AP2S1, AP-2 complex subunit sigma in Homo sapiens (entries 1 to 278 of 836)

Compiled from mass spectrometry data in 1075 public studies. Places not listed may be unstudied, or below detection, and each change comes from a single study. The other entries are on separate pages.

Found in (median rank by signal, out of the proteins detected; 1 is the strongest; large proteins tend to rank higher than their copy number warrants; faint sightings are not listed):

temporal cortex: rank 94 of 4800 (2 studies, 72 to 120)
middle temporal gyrus: rank 150 of 3200 (1 study)
sensorimotor cortex: rank 170 of 3200 (1 study)
hESC-derived organoids: rank 250 of 7200 (1 study)
limbal epithelial stem cells: rank 200 of 4100 (1 study)
perirhinal cortex: rank 220 of 4900 (1 study)
CA1 region of hippocampus: rank 250 of 5300 (1 study)
entorhinal cortex: rank 250 of 4800 (1 study)
skull bone marrow: rank 250 of 4300 (1 study)
Purkinje cells: rank 240 of 3400 (1 study)
vertebra bone marrow: rank 300 of 5400 (1 study)
cultured adipocytes: rank 370 of 6000 (1 study)
dentate gyrus: rank 350 of 4900 (1 study)
cardiac endothelial cells: rank 480 of 8400 (1 study)
anterior lens capsule: rank 420 of 5500 (1 study)
cerebral cortex: rank 430 of 5500 (5 studies, 160 to 1300)
skin tumor: rank 480 of 6500 (1 study)
articular chondrocytes: rank 510 of 7200 (1 study)
pelvis bone marrow: rank 450 of 5500 (1 study)
iPSC-derived endothelial cells: rank 530 of 6700 (1 study)
gastric tumor stroma: rank 250 of 1500 (1 study)
brain: rank 450 of 4900 (4 studies, 200 to 700)
IMR-90 cells: rank 560 of 7500 (1 study)
liver endothelial cells: rank 600 of 8400 (1 study)
parietal cortex: rank 410 of 3700 (1 study)
induced hepatocytes: rank 520 of 5900 (1 study)
lung endothelial cells: rank 640 of 8500 (1 study)
blood: rank 400 of 3400 (1 study)
kidney endothelial cells: rank 650 of 8500 (1 study)
blood outgrowth endothelial cells: rank 660 of 8300 (1 study)
adrenal gland: rank 580 of 6300 (3 studies, 270 to 900)
OV81.2 cells: rank 620 of 7200 (1 study)
frontal cortex: rank 440 of 3500 (6 studies, 200 to 1800)
brain endothelial cells: rank 700 of 8500 (1 study)
BE(2)-C cells: rank 680 of 7400 (1 study)
gastric tumor tissue immune cells: rank 320 of 1600 (1 study)
teratoma: rank 470 of 3400 (1 study)
iPSC-derived midbrain dopaminergic neurons: rank 670 of 6800 (2 studies, 510 to 830)
endothelial colony forming cells: rank 760 of 8300 (1 study)
iPSC-derived dopaminergic neurons: rank 840 of 8800 (1 study)
exocrine pancreas: rank 740 of 6700 (1 study)
medulloblastoma tumor: rank 830 of 8300 (1 study)
gastric tumor tissue: rank 360 of 1500 (1 study)
endometrium: rank 590 of 4000 (1 study)
LPS141 cells: rank 770 of 6600 (1 study)
OPM-2 cells: rank 870 of 8100 (1 study)
amygdala: rank 400 of 1700 (1 study)
pelvis: rank 730 of 5400 (1 study)
melanoma: rank 850 of 7300 (3 studies, 640 to 3900)
QBI-293 cells: rank 830 of 7000 (1 study)
gingival fibroblasts (Homo sapiens with Human alphaherpesvirus 1): rank 720 of 5200 (1 study)
substantia nigra: rank 700 of 4800 (3 studies, 430 to 1100)
EA.hy926 cells: rank 890 of 7900 (2 studies, 700 to 1100)
intestinal organoid monolayers (Homo sapiens with microbial community): rank 800 of 6300 (1 study)
placenta barrier model: rank 850 of 7000 (1 study)
liver sinusoidal endothelial cells: rank 840 of 6800 (1 study)
carotid atherosclerotic plaque: rank 680 of 4400 (1 study)
brain parenchyma: rank 250 of 570 (1 study)
iPSC-derived astrocytes: rank 860 of 6800 (4 studies, 460 to 2600)
LGG275 astrocytoma cells: rank 780 of 5300 (1 study)
AGS cells: rank 780 of 5300 (3 studies, 720 to 810)
bone marrow reticulocytes: rank 450 of 1700 (1 study)
BLM cells: rank 960 of 7700 (1 study)
liver metastasis: rank 920 of 7000 (1 study)
cortical plate: rank 560 of 2600 (1 study)
BEAS-2B cells: rank 800 of 5100 (2 studies, 300 to 1300)
LP-1 cells: rank 1000 of 8100 (1 study)
white matter: rank 500 of 2000 (6 studies, 420 to 1100)
DU145 cells: rank 890 of 6200 (2 studies, 830 to 950)
hepatic stellate cells: rank 910 of 6400 (1 study)
microglia: rank 960 of 7200 (1 study)
H1299 cells: rank 990 of 7500 (2 studies, 900 to 1100)
infected red blood cells (Plasmodium falciparum with Homo sapiens): rank 500 of 1900 (1 study)
ARPE-19 cells: rank 940 of 6600 (2 studies, 500 to 1400)
iPSC-derived midbrain progenitor cells: rank 940 of 6700 (1 study)
rectal cancer: rank 730 of 4000 (1 study)
thoracic aorta: rank 980 of 6800 (1 study)
BT-20 cells: rank 920 of 6000 (2 studies, 380 to 1500)
pancreatic stroma: rank 870 of 5300 (1 study)
SK-MEL-147 cells: rank 1100 of 8000 (1 study)
H460 cells: rank 990 of 6500 (1 study)
KM12C cells: rank 1000 of 6800 (1 study)
brain organoids (Homo sapiens with Oropouche virus): rank 900 of 5200 (1 study)
temporal lobe: rank 770 of 3800 (1 study)
meninges: rank 660 of 2800 (2 studies, 280 to 1000)
KM12SM cells: rank 1000 of 6700 (1 study)
cardiac microtissue: rank 730 of 3300 (1 study)
glioblastoma cells: rank 1000 of 6400 (5 studies, 430 to 2800)
HMEC-1 cells: rank 740 of 3300 (1 study)
mature scar: rank 480 of 1400 (1 study)
cerebellum: rank 800 of 3700 (5 studies, 170 to 2200)
lung alveoli: rank 540 of 1700 (1 study)
temporal artery: rank 850 of 4200 (1 study)
skin organoid epidermis: rank 1100 of 7100 (1 study)
SW620 cells: rank 1100 of 6800 (3 studies, 1000 to 1800)
colon goblet cells: rank 1100 of 6800 (1 study)
differentiated neurons: rank 750 of 3200 (1 study)
iPSC-derived cortical neurons: rank 990 of 5500 (2 studies, 880 to 1100)
cardiac fibroblasts: rank 750 of 3200 (2 studies, 480 to 1000)
kidney: rank 840 of 3900 (5 studies, 400 to 1800)
platelets: rank 830 of 3800 (2 studies, 240 to 1400)
umbilical vein endothelial cells: rank 1000 of 5600 (4 studies, 660 to 2000)
occipital cortex: rank 840 of 3800 (1 study)
dermal fibroblasts: rank 1000 of 5700 (9 studies, middle half 630 to 1400)
HCT-15 cells: rank 1000 of 5400 (1 study)
proximal tubular epithelial cells: rank 1100 of 6400 (1 study)
mature monocyte-derived dendritic cells (Homo sapiens with human herpesvirus 1): rank 870 of 3800 (1 study)
SW480 cells: rank 1200 of 7400 (6 studies, 780 to 1400)
motor cortex: rank 790 of 3000 (1 study)
MFM223 and MDA-MB-231 cells: rank 1200 of 6900 (1 study)
LX-2 cells: rank 1200 of 7300 (2 studies, 700 to 1800)
MDA-MB-415 cells: rank 920 of 4000 (1 study)
hematopoietic stem cells: rank 860 of 3500 (1 study)
lens: rank 430 of 880 (2 studies, 390 to 470)
kidney tubules: rank 1000 of 5000 (1 study)
trophectoderm-like cells: rank 1400 of 8600 (1 study)
epidermis: rank 750 of 2600 (1 study)
MEG-01 cells: rank 1300 of 7300 (2 studies, 1100 to 1400)
skull: rank 960 of 4200 (2 studies, 370 to 1600)
HLE-B3 cells: rank 1000 of 4600 (1 study)
aortic endothelial cells: rank 1200 of 6100 (2 studies, 700 to 1600)
H441 cells: rank 1300 of 7600 (3 studies, 1100 to 1500)
jejunal enterocytes: rank 1200 of 6200 (1 study)
reticulocytes: rank 510 of 1200 (1 study)
brainstem: rank 950 of 4000 (1 study)
germinal vesicle oocytes: rank 1200 of 6000 (1 study)
choroid plexus organoids: rank 1200 of 6300 (1 study)
HMy2.C1R cells: rank 1300 of 7700 (1 study)
colorectal adenoma: rank 1100 of 5200 (2 studies, 840 to 1400)
monocyte-derived mature dendritic cells (Homo sapiens with Human alphaherpesvirus 1): rank 950 of 3900 (1 study)
red blood cells: rank 460 of 930 (1 study)
jejunal enteroids: rank 1300 of 6700 (1 study)
NCI-H2030 cells: rank 1100 of 5600 (2 studies, 800 to 1500)
OV231 cells: rank 1300 of 7200 (1 study)
CD8+ CAR-T cells: rank 1200 of 6400 (1 study)
pheochromocytoma cells: rank 930 of 3600 (1 study)
HUVEC: rank 1200 of 6300 (6 studies, 510 to 1900)
A431 cells: rank 1400 of 7900 (3 studies, 980 to 2100)
iPSC-derived neurons: rank 1300 of 6900 (5 studies, 410 to 3100)
induced neurons: rank 1300 of 6900 (4 studies, 1000 to 2700)
monocyte-derived mature dendritic cells: rank 980 of 3900 (1 study)
amniotic fluid cells: rank 820 of 2700 (1 study)
SCC-25 cells: rank 910 of 3300 (1 study)
fibroblasts: rank 1200 of 5700 (6 studies, 400 to 3600)
drain fluid: rank 610 of 1500 (1 study)
blastocyst: rank 1200 of 5800 (1 study)
Merkel cell carcinoma xenograft tumor (Homo sapiens with Mus musculus): rank 1700 of 11000 (1 study)
U-87 MG cells: rank 1200 of 5200 (4 studies, 420 to 2000)
prefrontal cortex: rank 650 of 1600 (3 studies, 290 to 870)
monocyte-derived macrophages: rank 1200 of 5700 (7 studies, 490 to 1400)
Flp-In 293 cells: rank 1400 of 7700 (1 study)
medulla oblongata: rank 880 of 2900 (1 study)
occipital artery: rank 1100 of 4200 (1 study)
thyroid gland: rank 1100 of 4100 (2 studies, 700 to 1400)
tumor-associated macrophages: rank 1100 of 4700 (2 studies, 660 to 1600)
placental villi: rank 940 of 3200 (1 study)
thrombus: rank 800 of 2300 (1 study)
OVCAR-3 cells: rank 1600 of 8700 (2 studies, 1100 to 2100)
iPSC-derived microglia: rank 1200 of 4800 (4 studies, 430 to 2400)
HFF-1 cells: rank 1100 of 4700 (4 studies, 380 to 1900)
MIA PaCa-2 cells: rank 1300 of 6100 (9 studies, middle half 1000 to 1700)
PC-3 cells: rank 1300 of 6400 (9 studies, middle half 980 to 2200)
mature monocyte-derived dendritic cells: rank 1000 of 3800 (1 study)
meibomian gland carcinoma cells: rank 1000 of 3800 (1 study)
MV4-11 cells: rank 1300 of 6300 (6 studies, 540 to 2700)
KM12 cells: rank 1400 of 6700 (1 study)
SW1463 cells: rank 1600 of 8600 (1 study)
osteoblasts: rank 1400 of 7100 (1 study)
T cells: rank 1200 of 4600 (4 studies, 670 to 3400)
menstrual blood-derived mesenchymal stem cells: rank 620 of 1300 (1 study)
head and neck squamous cell carcinoma tumor: rank 1700 of 9200 (1 study)
ventricular zone: rank 880 of 2600 (1 study)
astrocytes: rank 1100 of 4000 (3 studies, 800 to 2200)
MCF10A cells: rank 1400 of 6300 (7 studies, 730 to 2400)
oral squamous cell carcinoma: rank 1200 of 4600 (1 study)
heart: rank 1100 of 4200 (3 studies, 1000 to 1300)
dorsolateral prefrontal cortex: rank 940 of 2800 (1 study)
jejunal mucosa: rank 1400 of 6400 (1 study)
circulating osteoprogenitor cells: rank 940 of 2900 (1 study)
coronary artery endothelial cells: rank 1200 of 4700 (3 studies, 490 to 1700)
liver: rank 1200 of 4700 (17 studies, middle half 930 to 1700)
BT-474 cells: rank 1400 of 6100 (3 studies, 1000 to 1500)
monocyte-derived mature dendritic cells (Homo sapiens with Human alphaherpesvirus 2): rank 1100 of 3900 (1 study)
HAP1 cells: rank 1500 of 7100 (11 studies, middle half 980 to 2900)
cerebral organoids: rank 1400 of 5700 (8 studies, middle half 1300 to 1600)
neuroepithelial stem cells: rank 1000 of 3200 (1 study)
lung adenocarcinoma cells: rank 1400 of 5600 (3 studies, 430 to 2100)
neural progenitor cells: rank 1600 of 7500 (2 studies, 950 to 2200)
lymphoma cell lines: rank 1700 of 9100 (1 study)
medulloblastoma: rank 1600 of 7700 (2 studies, 800 to 2400)
synovial membrane: rank 1500 of 7000 (1 study)
kidney tubular epithelial cells: rank 1800 of 9200 (1 study)
ReN-derived astrocytes: rank 900 of 2300 (1 study)
NCI-H292 cells: rank 1400 of 6000 (1 study)
keratinocytes: rank 1200 of 4000 (5 studies, 790 to 2400)
HaCaT cells (Homo sapiens with Human alphaherpesvirus 1): rank 1500 of 6600 (1 study)
cancer-associated fibroblasts: rank 1500 of 6700 (2 studies, 870 to 2200)
surgical drain fluid: rank 780 of 1700 (1 study)
bone marrow mesenchymal stromal cells: rank 1300 of 4800 (2 studies, 290 to 2400)
SK-OV-3 cells: rank 1300 of 4900 (2 studies, 1100 to 1500)
valve interstitial cells: rank 1700 of 7600 (1 study)
mature monocyte-derived dendritic cells (Homo sapiens with human herpesvirus 2): rank 1200 of 3800 (1 study)
transplanted colon organoids: rank 1300 of 4700 (1 study)
intervertebral disc: rank 720 of 1400 (1 study)
stem cell-derived islets: rank 1300 of 4700 (1 study)
cardiac organoids: rank 1400 of 5200 (2 studies, 1100 to 1700)
adipose-derived stem cells: rank 1100 of 3100 (1 study)
primary hepatocytes: rank 1400 of 5400 (2 studies, 1300 to 1500)
pancreatic cancer cells: rank 1500 of 6300 (3 studies, 380 to 3800)
breast: rank 1400 of 5000 (2 studies, 1300 to 1500)
high-grade glioma: rank 1200 of 3500 (2 studies, 590 to 1700)
placental villi (Homo sapiens with Zika virus): rank 1100 of 3200 (1 study)
sperm: rank 1300 of 4000 (7 studies, 380 to 1800)
cultured cancer cells: rank 1800 of 8300 (1 study)
intervertebral disc (Homo sapiens with Mycobacterium tuberculosis): rank 740 of 1400 (1 study)
ChiPS4 cells: rank 1200 of 3900 (1 study)
subcutaneous adipose tissue: rank 1200 of 3900 (3 studies, 430 to 1600)
iPSC-derived macrophages: rank 1300 of 4500 (4 studies, 360 to 2000)
U251 cells: rank 1500 of 5400 (3 studies, 960 to 2200)
prostate cancer organoids: rank 1700 of 7100 (1 study)
placenta: rank 890 of 2000 (2 studies, 340 to 1400)
EGI-1 cells: rank 1500 of 5800 (1 study)
HepG2 cells: rank 1600 of 6700 (17 studies, middle half 1400 to 1800)
patient-derived glioblastoma cells: rank 1300 of 4100 (1 study)
low-grade serous ovarian cancer cells: rank 1200 of 3400 (1 study)
K562 cells: rank 1600 of 6100 (19 studies, middle half 1300 to 2300)
HFF-1 cells (Homo sapiens with Human betaherpesvirus 5): rank 1400 of 5100 (1 study)
pancreas: rank 1600 of 6300 (2 studies, 1300 to 1900)
pluripotent stem cells: rank 1500 of 5600 (1 study)
HEK293 cells: rank 1700 of 6800 (35 studies, middle half 1100 to 2100)
pancreatic islets: rank 1500 of 5200 (2 studies, 550 to 2400)
SK-MEL-2 cells: rank 1700 of 6600 (1 study)
CD4+ T cells: rank 1800 of 7700 (1 study)
T24 cells: rank 1600 of 5700 (3 studies, 1500 to 1800)
midbrain organoids: rank 1700 of 6300 (1 study)
intermediate monocytes: rank 1300 of 4100 (1 study)
skin fibroblasts: rank 1300 of 4000 (6 studies, 390 to 2100)
HEK293 Flp-In cells: rank 1900 of 8400 (1 study)
Huh7 xenograft tumor (Homo sapiens with Mus musculus): rank 1400 of 4400 (1 study)
dermal microvascular endothelial cells: rank 1700 of 6700 (2 studies, 1500 to 2000)
hippocampus: rank 1400 of 4100 (4 studies, 270 to 2500)
sonicate fluid: rank 1100 of 2700 (1 study)
frontal lobe: rank 1200 of 3000 (1 study)
esophagus: rank 1600 of 5900 (2 studies, 630 to 2700)
bone marrow mesenchymal progenitor cells: rank 1300 of 3500 (1 study)
macrophages: rank 1300 of 3600 (2 studies, 850 to 1700)
myotubes: rank 1100 of 2500 (3 studies, 800 to 1600)
MRC-5 cells: rank 1300 of 3500 (1 study)
bile: rank 970 of 2000 (2 studies, 900 to 1000)
retinal pigment epithelium: rank 1800 of 7100 (1 study)
lung: rank 1800 of 6700 (4 studies, 710 to 2900)
HaCaT cells: rank 2000 of 8400 (3 studies, 1300 to 2900)
RD cells: rank 1900 of 7700 (2 studies)
breast tumor: rank 1300 of 3700 (6 studies, 580 to 2200)
THP-1 macrophages: rank 1500 of 4900 (7 studies, 560 to 2600)
Ramos cells: rank 1800 of 6600 (3 studies, 940 to 3000)
colon organoids: rank 1600 of 5400 (2 studies, 1300 to 1900)
colon: rank 1500 of 4400 (5 studies, 580 to 2700)
HT-1080 cells: rank 1600 of 5000 (5 studies, 1400 to 2500)
Jurkat cells: rank 1800 of 6500 (15 studies, middle half 1500 to 2300)
SF188 cells: rank 1200 of 2800 (1 study)
induced pluripotent stem cells: rank 2000 of 7700 (15 studies, middle half 1400 to 2800)
A549 cells: rank 1800 of 6700 (22 studies, middle half 1200 to 2800)
MCF-7 cells: rank 1500 of 4700 (27 studies, middle half 1100 to 2100)
glioma stem cells: rank 1900 of 7000 (3 studies, 1400 to 3000)
brain microvascular endothelial cells: rank 1600 of 4900 (5 studies, 1100 to 3300)
H1792 cells: rank 1200 of 2900 (1 study)
SNU-387 cells: rank 1800 of 6300 (2 studies, 990 to 2600)
Calu-3 cells: rank 2000 of 7400 (2 studies, 980 to 3000)
CuFi-5 cells: rank 1400 of 3700 (1 study)
PSN1 cells: rank 2200 of 8900 (1 study)
lung microvascular endothelial cells: rank 1500 of 4600 (1 study)
HT-29 cells: rank 2000 of 7500 (5 studies, 1100 to 2100)
VL-17A cells: rank 1800 of 6100 (1 study)
1BR3-hTERT cells: rank 2000 of 7400 (1 study)
monocytes (Homo sapiens with Zika virus): rank 1200 of 2800 (1 study)
lentoid bodies: rank 2200 of 8700 (1 study)
bile duct: rank 1600 of 4600 (1 study)